## Escherichia coli lpxB (Lipid-A-disaccharide synthase) [P10441]

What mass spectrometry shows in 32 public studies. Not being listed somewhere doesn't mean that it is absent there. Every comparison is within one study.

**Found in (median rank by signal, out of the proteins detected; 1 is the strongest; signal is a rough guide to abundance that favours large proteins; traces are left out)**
- cultured cells (Escherichia coli with Escherichia virus T7) [no. 1200 of 2700 (1 study)]
- cultured cells (Escherichia coli with Escherichia phage hildybeyeler) [no. 1100 of 2400 (1 study)]
- cultured cells (Escherichia coli with Piromyces finnis) [no. 1000 of 1600 (1 study)]
- cultured cells [no. 1200 of 2000 (27 studies, middle half 1100 to 1300)]
- biofilm [no. 1200 of 1800 (1 study)]

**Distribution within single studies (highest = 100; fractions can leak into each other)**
- fractions of cultured cells: membrane vesicles, gradient fraction 3 100, membrane vesicles, gradient fraction 2 91, membrane vesicles, gradient fraction 4 86, membrane vesicles, gradient fraction 5 71, down to membrane vesicles, gradient fraction 8 45

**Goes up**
- Escherichia coli K-12 cells growing in LB; 90 min outgrowth vs stationary phase (0 min): 2x (n=2)
- Escherichia coli K-12 MG1655 cells grown in Gutnick minimal medium and nitrogen-starved for 24 h; sdsR deletion vs wild type: 1.3x (n=3)
- Escherichia coli K-12 MG1655 cultures; 5x rnpA49 amplification vs rnpA49 parent, both at 40 C: 1.7x (n=2)
- engineered formatotrophic Escherichia coli K4 strains; evolved K4Me2 vs K4e parental strain: 3.6x (n=3)
- soluble fraction of E. coli delta metC cells grown in minimal medium to stationary phase; Resc4 expression vs natural metC expression: 1.6x (n=3)

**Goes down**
- engineered formatotrophic Escherichia coli K4 strains carrying the mevalonate pathway plasmid; evolved K4Me2 vs K4e parental strain, during mevalonate production: 2.3x (n=4)

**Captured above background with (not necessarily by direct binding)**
- soluble lysate of Escherichia coli on Ni-NTA columns; Resc4 pull-down vs column without bait: quantified only in Resc4 bait (n=2)